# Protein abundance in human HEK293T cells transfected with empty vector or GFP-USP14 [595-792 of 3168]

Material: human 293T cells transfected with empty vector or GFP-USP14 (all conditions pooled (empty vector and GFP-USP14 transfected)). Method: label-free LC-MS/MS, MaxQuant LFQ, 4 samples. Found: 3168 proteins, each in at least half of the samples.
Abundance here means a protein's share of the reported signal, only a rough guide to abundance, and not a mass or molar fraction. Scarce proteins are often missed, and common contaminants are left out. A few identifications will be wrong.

595. Large ribosomal subunit protein eL33 (RPL35A) — 0.031%
596. Transmembrane emp24 domain-containing protein 10 (TMED10) — 0.031%
597. UV excision repair protein RAD23 homolog B (RAD23B) — 0.031%
598. Sideroflexin-1 (SFXN1) — 0.03%
599. SWI/SNF complex subunit SMARCC1 (SMARCC1) — 0.03%
600. Transcription factor BTF3 (BTF3) — 0.03%
601. RNA cytosine C(5)-methyltransferase NSUN2 (NSUN2) — 0.03%
602. Small ribosomal subunit protein eS21 (RPS21) — 0.03%
603. Apoptotic chromatin condensation inducer in the nucleus (ACIN1) — 0.03%
604. Actin-related protein 3 (ACTR3) — 0.03%
605. Programmed cell death protein 5 (PDCD5) — 0.03%
606. Mitochondrial proton/calcium exchanger protein (LETM1) — 0.03%
607. RRP12-like protein (RRP12) — 0.03%
608. ATP-dependent RNA helicase DDX39A (DDX39A) — 0.03%
609. Dynactin subunit 1 (DCTN1) — 0.03%
610. Catechol O-methyltransferase (COMT) — 0.03%
611. Enoyl-CoA delta isomerase 1, mitochondrial (ECI1) — 0.03%
612. Chloride intracellular channel protein 1 (CLIC1) — 0.03%
613. Small nuclear ribonucleoprotein G (SNRPG/SNRPGP15) — 0.03%
614. Lamin-B2 (LMNB2) — 0.029%
615. WD40 repeat-containing protein SMU1 (SMU1) — 0.029%
616. Hsp90 co-chaperone Cdc37 (CDC37) — 0.029%
617. Cystathionine beta-synthase (CBS) — 0.029%
618. Small nuclear ribonucleoprotein Sm D1 (SNRPD1) — 0.029%
619. Very-long-chain (3R)-3-hydroxyacyl-CoA dehydratase 3 (HACD3) — 0.029%
620. Poly(U)-binding-splicing factor PUF60 (PUF60) — 0.029%
621. Histone deacetylase 1 (HDAC1) — 0.029%
622. Nuclear pore complex protein Nup155 (NUP155) — 0.029%
623. Small ribosomal subunit protein eS27 (RPS27) — 0.029%
624. Hexokinase-1 (HK1) — 0.029%
625. Carbonyl reductase [NADPH] 1 (CBR1) — 0.029%
626. Cystathionine gamma-lyase (CTH) — 0.029%
627. N-acetylneuraminate-9-phosphate synthase (NANS) — 0.029%
628. SUMO-activating enzyme subunit 1 (SAE1) — 0.029%
629. S-adenosylmethionine synthase isoform type-2 (MAT2A) — 0.029%
630. Fermitin family homolog 2 (FERMT2) — 0.028%
631. Lysosome-associated membrane glycoprotein 2 (LAMP2) — 0.028%
632. Host cell factor 1 (HCFC1) — 0.028%
633. Alcohol dehydrogenase class-3 (ADH5) — 0.028%
634. Heat shock 70 kDa protein 4L (HSPA4L) — 0.028%
635. Structural maintenance of chromosomes protein 2 (SMC2) — 0.028%
636. Ras-related protein Rab-14 (RAB14) — 0.028%
637. Vesicle-fusing ATPase (NSF) — 0.028%
638. Eukaryotic translation initiation factor 3 subunit H (EIF3H) — 0.028%
639. Protein RRP5 homolog (PDCD11) — 0.028%
640. RNA-binding protein 39 (RBM39) — 0.028%
641. Ribonuclease inhibitor (RNH1) — 0.028%
642. 28S rRNA (cytosine(4447)-C(5))-methyltransferase (NOP2) — 0.028%
643. Structural maintenance of chromosomes protein 1A (SMC1A) — 0.028%
644. ERO1-like protein alpha (ERO1A) — 0.028%
645. Very-long-chain 3-oxoacyl-CoA reductase (HSD17B12) — 0.028%
646. Endoplasmic reticulum resident protein 29 (ERP29) — 0.028%
647. PAT complex subunit CCDC47 (CCDC47) — 0.028%
648. Ras-related protein Rab-6A (RAB6A) — 0.027%
649. Valine--tRNA ligase (VARS1) — 0.027%
650. Electrogenic aspartate/glutamate antiporter SLC25A13, mitochondrial (SLC25A13) — 0.027%
651. 26S proteasome non-ATPase regulatory subunit 4 (PSMD4) — 0.027%
652. NADH-ubiquinone oxidoreductase 75 kDa subunit, mitochondrial (NDUFS1) — 0.027%
653. Phosphoglucomutase-1 (PGM1) — 0.027%
654. NHP2-like protein 1 (SNU13) — 0.027%
655. Glutaminase kidney isoform, mitochondrial (GLS) — 0.027%
656. 26S proteasome non-ATPase regulatory subunit 6 (PSMD6) — 0.027%
657. Ubiquitin-associated protein 2-like (UBAP2L) — 0.027%
658. Glucose-6-phosphate 1-dehydrogenase (G6PD) — 0.027%
659. HLA class I histocompatibility antigen, C alpha chain (HLA-C) — 0.027%
660. FAS-associated factor 2 (FAF2) — 0.027%
661. Cleavage and polyadenylation specificity factor subunit 6 (CPSF6) — 0.027%
662. Lon protease homolog, mitochondrial (LONP1) — 0.027%
663. Cullin-4B (CUL4B) — 0.027%
664. Actin-related protein 2/3 complex subunit 2 (ARPC2) — 0.027%
665. PC4 and SFRS1-interacting protein (PSIP1) — 0.027%
666. Hydroxyacyl-coenzyme A dehydrogenase, mitochondrial (HADH) — 0.027%
667. Echinoderm microtubule-associated protein-like 4 (EML4) — 0.027%
668. Proteasome subunit beta type-3 (PSMB3) — 0.027%
669. Signal recognition particle 9 kDa protein (SRP9) — 0.027%
670. TAR DNA-binding protein 43 (TARDBP) — 0.026%
671. Adipocyte plasma membrane-associated protein (APMAP) — 0.026%
672. Cathepsin D (CTSD) — 0.026%
673. CCHC-type zinc finger nucleic acid binding protein (CNBP) — 0.026%
674. Exportin-5 (XPO5) — 0.026%
675. BolA-like protein 2 (BOLA2) — 0.026%
676. Bifunctional methylenetetrahydrofolate dehydrogenase/cyclohydrolase, mitochondrial (MTHFD2) — 0.026%
677. Replication protein A 32 kDa subunit (RPA2) — 0.026%
678. High mobility group protein B3 (HMGB3) — 0.026%
679. Splicing factor U2AF 35 kDa subunit (U2AF1) — 0.026%
680. NADH dehydrogenase [ubiquinone] iron-sulfur protein 2, mitochondrial (NDUFS2) — 0.026%
681. Aminoacyl tRNA synthase complex-interacting multifunctional protein 1 (AIMP1) — 0.026%
682. Histone H1.10 (H1-10) — 0.026%
683. Cold shock domain-containing protein E1 (CSDE1) — 0.026%
684. Aminoacyl tRNA synthase complex-interacting multifunctional protein 2 (AIMP2) — 0.026%
685. Protein enabled homolog (ENAH) — 0.026%
686. Ubiquitin thioesterase OTUB1 (OTUB1) — 0.026%
687. Ras-related protein Rab-2A (RAB2A/RAB2B) — 0.026%
688. Enhancer of mRNA-decapping protein 4 (EDC4) — 0.026%
689. Ras-related protein Rab-5C (RAB5C) — 0.025%
690. Eukaryotic translation initiation factor 2 subunit 2 (EIF2S2) — 0.025%
691. Aminopeptidase B (RNPEP) — 0.025%
692. Cell division control protein 42 homolog (CDC42) — 0.025%
693. U2 small nuclear ribonucleoprotein A' (SNRPA1) — 0.025%
694. Condensin complex subunit 1 (NCAPD2) — 0.025%
695. tRNA (34-2'-O)-methyltransferase regulator WDR6 (WDR6) — 0.025%
696. HEAT repeat-containing protein 1 (HEATR1) — 0.025%
697. Aspartate--tRNA ligase, mitochondrial (DARS2) — 0.025%
698. Thioredoxin reductase 1, cytoplasmic (TXNRD1) — 0.025%
699. Transcription elongation regulator 1 (TCERG1) — 0.025%
700. Exosome complex exonuclease RRP44 (DIS3) — 0.025%
701. Thioredoxin-related transmembrane protein 1 (TMX1) — 0.025%
702. Cell division cycle 5-like protein (CDC5L) — 0.025%
703. 14-3-3 protein eta (YWHAH) — 0.025%
704. Presequence protease, mitochondrial (PITRM1) — 0.025%
705. Paraspeckle component 1 (PSPC1) — 0.025%
706. Adenylosuccinate synthetase isozyme 2 (ADSS2) — 0.024%
707. Double-stranded RNA-specific adenosine deaminase (ADAR) — 0.024%
708. Glutamine synthetase (GLUL) — 0.024%
709. Tropomyosin alpha-3 chain (TPM3) — 0.024%
710. E3 SUMO-protein ligase RanBP2 (RANBP2) — 0.024%
711. Caprin-1 (CAPRIN1) — 0.024%
712. Src substrate cortactin (CTTN) — 0.024%
713. Eukaryotic translation initiation factor 1A, X-chromosomal (EIF1AX) — 0.024%
714. Tubulin alpha-1A chain (TUBA1A/TUBA3D/TUBA3C/…) — 0.024%
715. THO complex subunit 2 (THOC2) — 0.024%
716. Malignant T-cell-amplified sequence 1 (MCTS1) — 0.024%
717. RNA-binding protein 8A (RBM8A) — 0.024%
718. Serrate RNA effector molecule homolog (SRRT) — 0.024%
719. Isocitrate dehydrogenase [NAD] subunit alpha, mitochondrial (IDH3A) — 0.024%
720. Ubiquilin-1 (UBQLN1) — 0.024%
721. RNA-binding protein 4 (RBM4) — 0.024%
722. Splicing factor 3A subunit 2 (SF3A2) — 0.024%
723. Vigilin (HDLBP) — 0.024%
724. Oxygen-dependent coproporphyrinogen-III oxidase, mitochondrial (CPOX) — 0.024%
725. Alpha-actinin-1 (ACTN1) — 0.024%
726. 3-mercaptopyruvate sulfurtransferase (MPST) — 0.024%
727. Glyoxalase domain-containing protein 4 (GLOD4) — 0.024%
728. Costars family protein ABRACL (ABRACL) — 0.024%
729. Phenylalanine--tRNA ligase beta subunit (FARSB) — 0.024%
730. 5'-3' exoribonuclease 2 (XRN2) — 0.024%
731. ATP synthase peripheral stalk subunit b, mitochondrial (ATP5PB) — 0.024%
732. Isocitrate dehydrogenase [NADP] cytoplasmic (IDH1) — 0.023%
733. Phosphoserine phosphatase (PSPH) — 0.023%
734. Alpha-centractin (ACTR1A) — 0.023%
735. U1 small nuclear ribonucleoprotein A (SNRPA) — 0.023%
736. DNA mismatch repair protein Msh2 (MSH2) — 0.023%
737. Guanine nucleotide-binding protein G(i) subunit alpha-3 (GNAI3) — 0.023%
738. Probable ATP-dependent RNA helicase DDX46 (DDX46) — 0.023%
739. Large ribosomal subunit protein bL12m (MRPL12) — 0.023%
740. Dynactin subunit 2 (DCTN2) — 0.023%
741. Exosome RNA helicase MTR4 (MTREX) — 0.023%
742. Double-strand break repair protein MRE11 (MRE11) — 0.023%
743. Far upstream element-binding protein 3 (FUBP3) — 0.023%
744. Acylglycerol kinase, mitochondrial (AGK) — 0.023%
745. UDP-glucose:glycoprotein glucosyltransferase 1 (UGGT1) — 0.023%
746. Eukaryotic translation initiation factor 4 gamma 2 (EIF4G2) — 0.023%
747. Methylosome protein WDR77 (WDR77) — 0.023%
748. COP9 signalosome complex subunit 4 (COPS4) — 0.023%
749. GrpE protein homolog 1, mitochondrial (GRPEL1) — 0.023%
750. 3'(2'),5'-bisphosphate nucleotidase 1 (BPNT1) — 0.023%
751. Nuclear migration protein nudC (NUDC) — 0.023%
752. Proteasome activator complex subunit 3 (PSME3) — 0.023%
753. Histone acetyltransferase type B catalytic subunit (HAT1) — 0.023%
754. NADH dehydrogenase [ubiquinone] iron-sulfur protein 3, mitochondrial (NDUFS3) — 0.023%
755. ATP-dependent 6-phosphofructokinase, liver type (PFKL) — 0.022%
756. Y-box-binding protein 1 (YBX1) — 0.022%
757. Phenylalanine--tRNA ligase alpha subunit (FARSA) — 0.022%
758. Mesencephalic astrocyte-derived neurotrophic factor (MANF) — 0.022%
759. ATP synthase peripheral stalk subunit d, mitochondrial (ATP5PD) — 0.022%
760. Ubiquitin-like modifier-activating enzyme 6 (UBA6) — 0.022%
761. Destrin (DSTN) — 0.022%
762. Nuclear cap-binding protein subunit 1 (NCBP1) — 0.022%
763. Ubiquitin carboxyl-terminal hydrolase 9X (USP9X) — 0.022%
764. Guanine nucleotide-binding protein-like 3 (GNL3) — 0.022%
765. Replication protein A 14 kDa subunit (RPA3) — 0.022%
766. Acyl carrier protein, mitochondrial (NDUFAB1) — 0.022%
767. Signal recognition particle subunit SRP68 (SRP68) — 0.022%
768. DNA topoisomerase 2-beta (TOP2B) — 0.022%
769. Ubiquitin-conjugating enzyme E2 variant 1 (UBE2V1) — 0.022%
770. Proteasome subunit beta type-6 (PSMB6) — 0.022%
771. Synaptic vesicle membrane protein VAT-1 homolog (VAT1) — 0.022%
772. Uridine 5'-monophosphate synthase (UMPS) — 0.022%
773. dCTP pyrophosphatase 1 (DCTPP1) — 0.021%
774. Cullin-1 (CUL1) — 0.021%
775. Glyoxylate reductase/hydroxypyruvate reductase (GRHPR) — 0.021%
776. Protein ERGIC-53 (LMAN1) — 0.021%
777. tRNA methyltransferase 10 homolog C (TRMT10C) — 0.021%
778. Cleavage stimulation factor subunit 3 (CSTF3) — 0.021%
779. DnaJ homolog subfamily C member 8 (DNAJC8) — 0.021%
780. Nuclear ubiquitous casein and cyclin-dependent kinase substrate 1 (NUCKS1) — 0.021%
781. Stathmin (STMN1) — 0.021%
782. Tyrosine-protein kinase BAZ1B (BAZ1B) — 0.021%
783. Tubulin beta-6 chain (TUBB6) — 0.021%
784. Ribosome biogenesis protein WDR12 (WDR12) — 0.021%
785. F-actin-capping protein subunit alpha-1 (CAPZA1) — 0.021%
786. Putative heat shock protein HSP 90-beta 2 (HSP90AB2P) — 0.021%
787. PHD finger protein 6 (PHF6) — 0.021%
788. ADP-ribosylation factor-like protein 8B (ARL8B) — 0.021%
789. Histidine--tRNA ligase, cytoplasmic (HARS1) — 0.021%
790. RNA-binding protein 25 (RBM25) — 0.021%
791. NEDD8-conjugating enzyme Ubc12 (UBE2M) — 0.021%
792. General vesicular transport factor p115 (USO1) — 0.021%